VIT_08s0007g08690 (HP domain-containing protein), Vitis vinifera [D7THV1]

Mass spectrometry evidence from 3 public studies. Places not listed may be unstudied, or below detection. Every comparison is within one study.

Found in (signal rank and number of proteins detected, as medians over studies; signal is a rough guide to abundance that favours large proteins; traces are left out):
- leaf petiole (Vitis vinifera with Grapevine red blotch virus)  no. 330 of 4000 (1 study)
- leaf petiole  no. 370 of 3900 (1 study)
- young leaf (Vitis vinifera with Grapevine red blotch virus)  no. 380 of 2400 (1 study)
- young leaf  no. 400 of 2400 (1 study)
- berry mesocarp  no. 340 of 1400 (1 study)
- leaf (Vitis vinifera with Grapevine red blotch virus)  no. 760 of 3000 (1 study)
- leaf  no. 860 of 2900 (1 study)
- berry skin (Vitis vinifera with Vitis berlandieri with Vitis riparia)  no. 700 of 1000 (1 study)

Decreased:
- veraison vs pre-veraison, in berry mesocarp of Niagara Rosada grapevine: 1.5× (n=3)
- post-veraison vs pre-veraison, in berry mesocarp of Niagara Rosada grapevine: 2.4× (n=3)